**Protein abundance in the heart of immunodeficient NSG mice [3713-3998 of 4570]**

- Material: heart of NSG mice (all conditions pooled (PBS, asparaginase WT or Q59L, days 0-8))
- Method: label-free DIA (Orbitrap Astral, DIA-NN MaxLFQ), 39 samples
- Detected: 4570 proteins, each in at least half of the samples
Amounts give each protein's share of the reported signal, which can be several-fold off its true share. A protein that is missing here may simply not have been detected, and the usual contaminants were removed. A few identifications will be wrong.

gene_name,accession,protein,amount (ppm)
Kdm1a,Q6ZQ88,Lysine-specific histone demethylase 1A,7.8
Zc3h14,Q8BJ05,Zinc finger CCCH domain-containing protein 14,7.8
Fmnl1,Q9JL26,Formin-like protein 1,7.8
Bche,Q03311,Cholinesterase,7.8
Gchfr,P99025,GTP cyclohydrolase 1 feedback regulatory protein,7.8
Nup153,E9Q3G8,Nuclear pore complex protein Nup153,7.8
Gigyf1,Q99MR1,GRB10-interacting GYF protein 1,7.8
Trim25,Q61510,E3 ubiquitin/ISG15 ligase TRIM25,7.8
Magi3,Q9EQJ9,"Membrane-associated guanylate kinase, WW and PDZ domain-containing protein 3",7.8
Entpd2,O55026,Ectonucleoside triphosphate diphosphohydrolase 2,7.7
P3h1,Q3V1T4,Prolyl 3-hydroxylase 1,7.7
Dpysl5,Q9EQF6,Dihydropyrimidinase-related protein 5,7.7
Bin2,D3Z6Q9,Bridging integrator 2,7.7
Actr1b,Q8R5C5,Beta-centractin,7.7
Ssu72,Q9CY97,RNA polymerase II subunit A C-terminal domain phosphatase SSU72,7.7
Lyplal1,Q3UFF7,Lysophospholipase-like protein 1,7.7
Derpc,P0CG14,Decreased expression in renal and prostate cancer protein,7.7
Pcmtd1,P59913,Protein-L-isoaspartate O-methyltransferase domain-containing protein 1,7.7
Osbpl6,Q8BXR9,Oxysterol-binding protein-related protein 6,7.7
Hmbs,P22907,Porphobilinogen deaminase,7.7
Myct1,Q8R411,Myc target protein 1,7.7
Phka1,P18826,"Phosphorylase b kinase regulatory subunit alpha, skeletal muscle isoform",7.7
Mef2d,Q63943,Myocyte-specific enhancer factor 2D,7.7
Ccar2,Q8VDP4,Cell cycle and apoptosis regulator protein 2,7.7
Ap3s2,Q8BSZ2,AP-3 complex subunit sigma-2,7.6
Kif13a,Q9EQW7,Kinesin-like protein KIF13A,7.6
Ripor1,Q68FE6,Rho family-interacting cell polarization regulator 1,7.6
Plscr3,Q9JIZ9,Phospholipid scramblase 3,7.6
Ppp1r3d,A2AJW4,Protein phosphatase 1 regulatory subunit,7.6
Commd7,Q8BG94,COMM domain-containing protein 7,7.6
Stat5b,P42232,Signal transducer and activator of transcription 5B,7.6
Csf1r,P09581,Macrophage colony-stimulating factor 1 receptor,7.6
Mtpap,Q9D0D3,"Poly(A) RNA polymerase, mitochondrial",7.6
Btd,Q8CIF4,Biotinidase,7.6
Ppp1r8,Q8R3G1,Nuclear inhibitor of protein phosphatase 1,7.6
Adnp,Q9Z103,Activity-dependent neuroprotector homeobox protein,7.6
Trappc12,Q8K2L8,Trafficking protein particle complex subunit 12,7.6
Diaph2,O70566,Protein diaphanous homolog 2,7.6
Hacd3,Q8K2C9,Very-long-chain (3R)-3-hydroxyacyl-CoA dehydratase 3,7.6
Septin6,Q9R1T4,Septin-6,7.6
Itgav,P43406,Integrin alpha-V,7.6
Sergef,Q80YD6,Secretion-regulating guanine nucleotide exchange factor,7.5
Mrpl54,Q9CPW3,Large ribosomal subunit protein mL54,7.5
Ddx39a,Q8VDW0,ATP-dependent RNA helicase DDX39A,7.5
Pgrmc1,O55022,Membrane-associated progesterone receptor component 1,7.5
Trmt5,Q9D0C4,tRNA (guanine(37)-N(1))-methyltransferase,7.5
Ptpn23,Q6PB44,Tyrosine-protein phosphatase non-receptor type 23,7.5
Ufsp2,Q99K23,Ufm1-specific protease 2,7.5
Fcgrt,Q61559,IgG receptor FcRn large subunit p51,7.5
Elmod2,Q8BGF6,ELMO domain-containing protein 2,7.5
Hectd3,Q3U487,E3 ubiquitin-protein ligase HECTD3,7.5
Mcrip1,Q3UGS4,Mapk-regulated corepressor-interacting protein 1,7.5
Cyp2b10,P12791,Cytochrome P450 2B10,7.4
Serac1,Q3U213,Protein SERAC1,7.4
Nars2,Q8BGV0,Asparaginyl-tRNA synthetase,7.4
Ifi205a,Q8CGE8,Interferon-activable protein 205-A,7.4
Commd6,Q3V4B5,COMM domain-containing protein 6,7.4
Tdrd3,Q91W18,Tudor domain-containing protein 3,7.4
Hlcs,Q920N2,Biotin--protein ligase,7.4
Pkn2,Q8BWW9,Serine/threonine-protein kinase N2,7.4
Mmgt1,Q8K273,ER membrane protein complex subunit 5,7.4
Ccdc47,Q9D024,PAT complex subunit CCDC47,7.4
Impact,O55091,Protein IMPACT,7.4
Xrcc5,P27641,X-ray repair cross-complementing protein 5,7.4
Cdc73,Q8JZM7,Parafibromin,7.3
Th,P24529,Tyrosine 3-monooxygenase,7.3
Hgh1,Q8C3I8,Protein HGH1 homolog,7.3
Ephb3,P54754,Ephrin type-B receptor 3,7.3
Cbx5,Q61686,Chromobox protein homolog 5,7.3
Akap8l,Q9R0L7,A-kinase anchor protein 8-like,7.3
Scn5a,Q9JJV9,Sodium channel protein type 5 subunit alpha,7.3
Cdk5rap3,Q99LM2,CDK5 regulatory subunit-associated protein 3,7.3
Xrn1,P97789,5'-3' exoribonuclease 1,7.3
Mad1l1,Q9WTX8,Mitotic spindle assembly checkpoint protein MAD1,7.3
Man2b2,O54782,Epididymis-specific alpha-mannosidase,7.3
Itpr3,P70227,"Inositol 1,4,5-trisphosphate-gated calcium channel ITPR3",7.3
Dhx30,Q99PU8,ATP-dependent RNA helicase DHX30,7.3
Pds5b,Q4VA53,Sister chromatid cohesion protein PDS5 homolog B,7.3
Osbpl8,B9EJ86,Oxysterol-binding protein-related protein 8,7.3
Reep5,Q60870,Receptor expression-enhancing protein 5,7.3
Pglyrp2,Q8VCS0,N-acetylmuramoyl-L-alanine amidase,7.3
Fcho2,Q3UQN2,F-BAR domain only protein 2,7.3
Abcd1,P48410,ATP-binding cassette sub-family D member 1,7.3
C1qa,P98086,Complement C1q subcomponent subunit A,7.2
Hykk,Q5U5V2,Hydroxylysine kinase,7.2
Frg1,P97376,Protein FRG1,7.2
Rbfa,Q6P3B9,"Putative ribosome-binding factor A, mitochondrial",7.2
Arhgap21,Q6DFV3,Rho GTPase-activating protein 21,7.2
Renbp,P82343,N-acylglucosamine 2-epimerase,7.2
Nfkb2,Q9WTK5,Nuclear factor NF-kappa-B p100 subunit,7.2
Rnf14,Q9JI90,E3 ubiquitin-protein ligase RNF14,7.2
Rnf20,Q5DTM8,E3 ubiquitin-protein ligase BRE1A,7.2
Niban2,Q8R1F1,Protein Niban 2,7.2
Neu1,O35657,Sialidase-1,7.2
Heg1,E9Q7X6,Protein HEG homolog 1,7.2
Tyw5,A2RSX7,tRNA wybutosine-synthesizing protein 5,7.2
Gtpbp8,Q9CY28,GTP-binding protein 8,7.2
Nup88,Q8CEC0,Nuclear pore complex protein Nup88,7.1
Dcp1a,Q91YD3,mRNA-decapping enzyme 1A,7.1
Zfr,O88532,Zinc finger RNA-binding protein,7.1
Pcolce,Q61398,Procollagen C-endopeptidase enhancer 1,7.1
P4ha2,Q60716,Prolyl 4-hydroxylase subunit alpha-2,7.1
Llgl2,Q3TJ91,LLGL scribble cell polarity complex component 2,7.1
Cnpy3,Q9DAU1,Protein canopy homolog 3,7.1
Gbp2,Q9Z0E6,Guanylate-binding protein 2,7.1
P4ha1,Q60715,Prolyl 4-hydroxylase subunit alpha-1,7.1
Il16,O54824,Pro-interleukin-16,7.1
Mkln1,O89050,Muskelin,7.1
Ccdc9b,A3KGF9,Coiled-coil domain-containing protein 9B,7.1
Rbsn,Q80Y56,Rabenosyn-5,7.1
Q9D937,Q9D937,Uncharacterized protein C11orf98 homolog,7.1
Slc25a19,Q9DAM5,Mitochondrial thiamine pyrophosphate carrier,7.1
Cstf2t,Q8C7E9,Cleavage stimulation factor subunit 2 tau variant,7.1
Atl2,Q6PA06,Atlastin-2,7.1
Sspn,Q62147,Sarcospan,7.1
Gtpbp4,Q99ME9,GTP-binding protein 4,7.1
Pithd1,Q8BWR2,PITH domain-containing protein 1,7.1
Snx7,Q9CY18,Sorting nexin-7,7.1
Nup35,Q8R4R6,Nucleoporin NUP35,7
Ccdc91,Q9D8L5,Coiled-coil domain-containing protein 91,7
Dock9,Q8BIK4,Dedicator of cytokinesis protein 9,7
Arhgef10l,A2AWP8,Rho guanine nucleotide exchange factor 10-like protein,7
Mief1,Q8BGV8,Mitochondrial dynamics protein MID51,7
Sphk2,Q9JIA7,Sphingosine kinase 2,7
Usp39,Q3TIX9,Ubiquitin carboxyl-terminal hydrolase 39,7
Glmp,Q9JHJ3,Glycosylated lysosomal membrane protein,7
Vma22,Q8VE99,Vacuolar ATPase assembly protein VMA22,7
Tbc1d5,Q80XQ2,TBC1 domain family member 5,7
Champ1,Q8K327,Chromosome alignment-maintaining phosphoprotein 1,7
Q3U595,Q3U595,Synaptic plasticity regulator PANTS,7
Sh2d4a,Q9D7V1,SH2 domain-containing protein 4A,6.9
Tk2,Q9R088,"Thymidine kinase 2, mitochondrial",6.9
Polr2e,Q80UW8,"DNA-directed RNA polymerases I, II, and III subunit RPABC1",6.9
Sh2b1,Q91ZM2,SH2B adapter protein 1,6.9
Rnf123,Q5XPI3,E3 ubiquitin-protein ligase RNF123,6.9
Dhx36,Q8VHK9,ATP-dependent DNA/RNA helicase DHX36,6.9
Tigar,Q8BZA9,"Fructose-2,6-bisphosphatase TIGAR",6.9
Osbp2,Q5QNQ6,Oxysterol-binding protein 2,6.9
Nrbp1,Q99J45,Nuclear receptor-binding protein,6.9
Cab39l,Q9DB16,Calcium-binding protein 39-like,6.9
Fam168a,Q8BGZ2,Protein FAM168A,6.9
Fam50a,Q9WV03,Protein FAM50A,6.9
Commd8,Q9CZG3,COMM domain-containing protein 8,6.9
Trappc11,B2RXC1,Trafficking protein particle complex subunit 11,6.9
Shc1,P98083,SHC-transforming protein 1,6.8
Rad21,Q61550,Double-strand-break repair protein rad21 homolog,6.8
Gnpnat1,Q9JK38,Glucosamine 6-phosphate N-acetyltransferase,6.8
Upp1,P52624,Uridine phosphorylase 1,6.8
Smap2,Q7TN29,Stromal membrane-associated protein 2,6.8
Tbc1d4,Q8BYJ6,TBC1 domain family member 4,6.8
Txnip,Q8BG60,Thioredoxin-interacting protein,6.8
Ece1,Q4PZA2,Endothelin-converting enzyme 1,6.8
Agpat1,O35083,1-acyl-sn-glycerol-3-phosphate acyltransferase alpha,6.8
Usp24,B1AY13,Ubiquitin carboxyl-terminal hydrolase 24,6.8
Tmem106b,Q80X71,Transmembrane protein 106B,6.8
Cpeb3,Q7TN99,Cytoplasmic polyadenylation element-binding protein 3,6.8
Exosc9,Q9JHI7,Exosome complex component RRP45,6.7
Mocs2,Q9Z223,Molybdopterin synthase catalytic subunit,6.7
Enpp1,P06802,Ectonucleotide pyrophosphatase/phosphodiesterase family member 1,6.7
Timp3,P39876,Metalloproteinase inhibitor 3,6.7
Cdk11b,P24788,Cyclin-dependent kinase 11B,6.7
Hacl1,Q9QXE0,2-hydroxyacyl-CoA lyase 1,6.7
Trip12,G5E870,E3 ubiquitin-protein ligase TRIP12,6.7
Mpp2,Q9WV34,MAGUK p55 subfamily member 2,6.7
Arhgef15,Q5FWH6,Rho guanine nucleotide exchange factor 15,6.7
Q9CWU4,Q9CWU4,UPF0690 protein C1orf52 homolog,6.7
Rbm20,Q3UQS8,RNA-binding protein 20,6.6
Rabl3,Q9D4V7,Rab-like protein 3,6.6
Ndufaf7,Q9CWG8,"Protein arginine methyltransferase NDUFAF7, mitochondrial",6.6
Dnajc13,D4AFX7,DnaJ heat shock protein family (Hsp40) member C13,6.6
Naip1,Q9QWK5,Baculoviral IAP repeat-containing protein 1a,6.6
Tbcd,Q8BYA0,Tubulin-specific chaperone D,6.6
Brk1,Q91VR8,Protein BRICK1,6.6
Supt6h,Q62383,Transcription elongation factor SPT6,6.6
Nfkb1,P25799,Nuclear factor NF-kappa-B p105 subunit,6.6
Gdpd1,Q9CRY7,Lysophospholipase D GDPD1,6.6
Slc9a1,Q61165,Sodium/hydrogen exchanger 1,6.5
Dus3l,Q91XI1,tRNA-dihydrouridine(47) synthase [NAD(P)(+)]-like,6.5
Accs,A2AIG8,1-aminocyclopropane-1-carboxylate synthase-like protein 1,6.5
Srpra,Q9DBG7,Signal recognition particle receptor subunit alpha,6.5
Dock1,Q8BUR4,Dedicator of cytokinesis protein 1,6.5
Slc27a4,Q91VE0,Long-chain fatty acid transport protein 4,6.5
Clptm1,Q8VBZ3,Putative lipid scramblase CLPTM1,6.5
Vps33b,P59016,Vacuolar protein sorting-associated protein 33B,6.5
Abcc4,E9Q236,ATP-binding cassette sub-family C member 4,6.5
Lsmem1,Q3UQS2,Leucine-rich single-pass membrane protein 1,6.4
Osbpl2,Q8BX94,Oxysterol-binding protein-related protein 2,6.4
Chid1,Q922Q9,Chitinase domain-containing protein 1,6.4
Micall1,Q8BGT6,MICAL-like protein 1,6.4
Tab1,Q8CF89,TGF-beta-activated kinase 1 and MAP3K7-binding protein 1,6.4
Slfn5,Q8CBA2,Schlafen family member 5,6.4
Cmtr1,Q9DBC3,Cap-specific mRNA (nucleoside-2'-O-)-methyltransferase 1,6.3
Trak2,Q6P9N8,"Trafficking protein, kinesin binding 2",6.3
Immp2l,Q8BPT6,Mitochondrial inner membrane protease subunit 2,6.3
Agfg2,Q80WC7,Arf-GAP domain and FG repeat-containing protein 2,6.3
Prps1,Q9D7G0,Ribose-phosphate pyrophosphokinase 1,6.3
Casp7,P97864,Caspase-7,6.3
Ppm1h,Q3UYC0,Protein phosphatase 1H,6.3
Smurf1,Q9CUN6,E3 ubiquitin-protein ligase SMURF1,6.3
Fbxo6,Q9QZN4,F-box only protein 6,6.3
Aldh18a1,Q9Z110,Delta-1-pyrroline-5-carboxylate synthase,6.3
Kif16b,B1AVY7,Kinesin-like protein KIF16B,6.3
Hook1,Q8BIL5,Protein Hook homolog 1,6.3
Stau2,Q8CJ67,Double-stranded RNA-binding protein Staufen homolog 2,6.2
Ifit1,Q64282,Antiviral innate immune response effector IFIT1,6.2
Ppcdc,Q8BZB2,Phosphopantothenoylcysteine decarboxylase,6.2
Eefsec,Q9JHW4,Selenocysteine-specific elongation factor,6.2
Plxnd1,Q3UH93,Plexin-D1,6.2
Marchf5,Q3KNM2,E3 ubiquitin-protein ligase MARCHF5,6.2
Spast,Q9QYY8,Spastin,6.2
Map6,Q7TSJ2,Microtubule-associated protein 6,6.2
Ifit3,Q64345,Interferon-induced protein with tetratricopeptide repeats 3,6.2
Dnajc8,Q6NZB0,DnaJ homolog subfamily C member 8,6.1
Abhd6,Q8R2Y0,Monoacylglycerol lipase ABHD6,6.1
Pkn1,P70268,Serine/threonine-protein kinase N1,6.1
M6pr,P24668,Cation-dependent mannose-6-phosphate receptor,6.1
Lman2l,P59481,VIP36-like protein,6.1
Celf2,Q9Z0H4,CUGBP Elav-like family member 2,6.1
Elp1,Q7TT37,Elongator complex protein 1,6.1
Rbm6,S4R1W5,RNA binding motif protein 6,6.1
Cyp20a1,Q8BKE6,Cytochrome P450 20A1,6.1
Wdr20,Q3UWE6,WD repeat-containing protein 20,6.1
Ehbp1,Q69ZW3,EH domain-binding protein 1,6.1
Rmc1,Q8VC42,Regulator of MON1-CCZ1 complex,6.1
Scrn1,Q9CZC8,Secernin-1,6
Capn7,Q9R1S8,Calpain-7,6
Map2k6,P70236,Dual specificity mitogen-activated protein kinase kinase 6,6
Pdxp,P60487,Chronophin,6
Ash2l,Q91X20,Set1/Ash2 histone methyltransferase complex subunit ASH2,6
Hax1,O35387,HCLS1-associated protein X-1,6
Eral1,Q9CZU4,"GTPase Era, mitochondrial",6
Pard3,Q99NH2,Partitioning defective 3 homolog,6
App,P12023,Amyloid-beta precursor protein,6
Specc1l,Q2KN98,Cytospin-A,6
Mindy2,Q6PDI6,Ubiquitin carboxyl-terminal hydrolase MINDY-2,6
Mst1,P26928,Hepatocyte growth factor-like protein,6
Eif2s3y,Q9Z0N2,"Eukaryotic translation initiation factor 2 subunit 3, Y-linked",6
Rsl1d1,Q8BVY0,Ribosomal L1 domain-containing protein 1,6
Fam98a,Q3TJZ6,Protein FAM98A,5.9
Birc6,O88738,Dual E2 ubiquitin-conjugating enzyme/E3 ubiquitin-protein ligase BIRC6,5.9
Abca9,Q8K449,ATP-binding cassette sub-family A member 9,5.9
Lmf2,Q8C3X8,Lipase maturation factor 2,5.9
C1s1,Q8CG14,Complement C1s-1 subcomponent,5.9
Ankzf1,Q80UU1,tRNA endonuclease ANKZF1,5.9
Mrto4,Q9D0I8,mRNA turnover protein 4 homolog,5.9
Rptor,Q8K4Q0,Regulatory-associated protein of mTOR,5.9
Fkbp10,Q61576,Peptidyl-prolyl cis-trans isomerase FKBP10,5.9
Phospho2,Q9D9M5,Pyridoxal phosphate phosphatase PHOSPHO2,5.9
Uck1,P52623,Uridine-cytidine kinase 1,5.9
Zer1,Q80ZJ6,Protein zer-1 homolog,5.9
Alg5,Q9DB25,Dolichyl-phosphate beta-glucosyltransferase,5.9
Shroom3,Q9QXN0,Protein Shroom3,5.9
Srsf11,Q3UIX4,Serine and arginine-rich splicing factor 11,5.9
Ncoa5,Q91W39,Nuclear receptor coactivator 5,5.9
Mlst8,Q9DCJ1,Target of rapamycin complex subunit LST8,5.9
Rigi,Q6Q899,Antiviral innate immune response receptor RIG-I,5.9
Mto1,Q923Z3,"5-taurinomethyluridine-[tRNA] synthase subunit MTO1, mitochondrial",5.9
Stk38,Q91VJ4,Serine/threonine-protein kinase 38,5.9
Ppig,A2AR02,Peptidyl-prolyl cis-trans isomerase G,5.8
Dnttip2,Q8R2M2,Deoxynucleotidyltransferase terminal-interacting protein 2,5.8
Rbms2,Q8VC70,"RNA-binding motif, single-stranded-interacting protein 2",5.8
Mindy1,Q76LS9,Ubiquitin carboxyl-terminal hydrolase MINDY-1,5.8
Mtrfr,Q80VP5,Mitochondrial translation release factor in rescue,5.8
Stk38l,Q7TSE6,Serine/threonine-protein kinase 38-like,5.8
Mbd2,Q9Z2E1,Methyl-CpG-binding domain protein 2,5.8
Dtnbp1,Q91WZ8,Dysbindin,5.8
Trp53rka,Q5U452,non-specific serine/threonine protein kinase,5.8
Vac14,Q80WQ2,Protein VAC14 homolog,5.8
Skic2,Q6NZR5,Superkiller complex protein 2,5.8
Tprg1l,Q9DBS2,Tumor protein p63-regulated gene 1-like protein,5.8
Sema4b,Q62179,Semaphorin-4B,5.8
Gnb5,P62881,Guanine nucleotide-binding protein subunit beta-5,5.8
Zdhhc5,Q8VDZ4,Palmitoyltransferase ZDHHC5,5.8
Pdcl,Q9DBX2,Phosducin-like protein,5.8
Zng1,Q8VEH6,Zinc-regulated GTPase metalloprotein activator 1,5.7
Ahcyl1,Q80SW1,S-adenosylhomocysteine hydrolase-like protein 1,5.7
Rpl37a,P61514,Large ribosomal subunit protein eL43,5.7
Fbxw5,Q9QXW2,F-box/WD repeat-containing protein 5,5.7
Ntn1,O09118,Netrin-1,5.7
Txndc15,Q6P6J9,Thioredoxin domain-containing protein 15,5.7
Vps16,Q920Q4,Vacuolar protein sorting-associated protein 16 homolog,5.7
Arhgap18,Q8K0Q5,Rho GTPase-activating protein 18,5.7
Bcl10,Q9Z0H7,B-cell lymphoma/leukemia 10,5.7
Tra2b,P62996,Transformer-2 protein homolog beta,5.7
Exoc3,Q6KAR6,Exocyst complex component 3,5.7
Jmy,Q9QXM1,Junction-mediating and -regulatory protein,5.7